**SPO11, SPO11 initiator of meiotic double stranded breaks in Sus scrofa**

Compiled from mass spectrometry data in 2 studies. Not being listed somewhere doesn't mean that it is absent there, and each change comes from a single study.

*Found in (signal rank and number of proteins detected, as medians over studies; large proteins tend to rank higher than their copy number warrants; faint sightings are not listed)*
* ileum [#640 of 3300 (1 study)]
* heart left ventricle [#910 of 3500 (1 study)]
* distal colon [#940 of 3200 (1 study)]